Title: GFP-LEO1 interactors in untreated human RPE1-hTERT cells

LEO1 is a subunit of the PAF1 complex (PAF1C), which also contains PAF1, CTR9, CDC73 and WDR61 and travels with RNA polymerase II to support transcription elongation. GFP-tagged LEO1 was expressed from an inducible transgene in human RPE1-hTERT cells and captured from unirradiated cell extracts with GFP-Trap beads. The capture was compared with blocked beads incubated with the same extracts.

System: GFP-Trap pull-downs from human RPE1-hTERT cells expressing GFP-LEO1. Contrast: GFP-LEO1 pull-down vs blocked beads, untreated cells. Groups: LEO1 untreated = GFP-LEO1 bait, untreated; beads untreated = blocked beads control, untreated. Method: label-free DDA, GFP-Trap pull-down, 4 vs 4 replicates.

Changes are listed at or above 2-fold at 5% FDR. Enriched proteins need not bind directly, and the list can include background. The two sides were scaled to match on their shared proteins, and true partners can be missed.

Of 1669 proteins compared, 20 were enriched.

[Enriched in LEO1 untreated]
- RNA polymerase-associated protein LEO1 (LEO1) [Q8WVC0]  12000-fold, 4/4 agree
- RNA polymerase-associated protein CTR9 homolog (CTR9) [Q6PD62]  6800-fold, 4/4 agree
- Parafibromin (CDC73) [Q6P1J9]  6800-fold, 4/4 agree
- RNA polymerase II-associated factor 1 homolog (PAF1) [Q8N7H5]  6300-fold, 4/4 agree
- Superkiller complex protein 8 (SKIC8) [Q9GZS3]  550-fold, 4/4 agree
- Thioredoxin domain-containing protein 12 (TXNDC12) [O95881]  4.3-fold, 4/4 agree
- Vacuolar protein sorting-associated protein 28 homolog (VPS28) [Q9UK41]  3.4-fold, 4/4 agree
- Vacuolar protein sorting-associated protein 37B (VPS37B) [Q9H9H4]  3-fold, 4/4 agree
- Tumor susceptibility gene 101 protein (TSG101) [Q99816]  2.8-fold, 4/4 agree
- Protein-L-isoaspartate(D-aspartate) O-methyltransferase (PCMT1) [P22061]  2.6-fold, 4/4 agree
- Heme oxygenase 1 (HMOX1) [P09601]  2.4-fold, 4/4 agree
- Chromobox protein homolog 5 (CBX5) [P45973]  2.4-fold, 2/2 agree
- Complement component 1 Q subcomponent-binding protein, mitochondrial (C1QBP) [Q07021]  2.3-fold, 4/4 agree
- Vacuolar protein sorting-associated protein 37A (VPS37A) [Q8NEZ2]  2.2-fold, 4/4 agree
- Phosphoglycerate kinase 1 (PGK1) [P00558]  2.2-fold, 4/4 agree
- Choline/ethanolaminephosphotransferase 1 (CEPT1) [Q9Y6K0]  2.1-fold, 3/3 agree
- F-actin-uncapping protein LRRC16A (CARMIL1) [Q5VZK9]  2.1-fold, 4/4 agree
- Four and a half LIM domains protein 2 (FHL2) [Q14192]  2-fold, 4/4 agree

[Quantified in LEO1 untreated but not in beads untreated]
- RecQ-like DNA helicase BLM (BLM) [P54132]  4/4 replicates
- Translation machinery-associated protein 16 (TMA16) [Q96EY4]  4/4 replicates

The four other PAF1C subunits dominate the enriched set: CTR9, CDC73, PAF1 and WDR61 (listed as SKIC8). RNA polymerase II subunits and CSB do not pass the enrichment test in undamaged cells. Because the control beads do not bind the GFP tag, small enrichments such as the ESCRT-I proteins TSG101, VPS28 and VPS37A/B may reflect background rather than true LEO1 partners.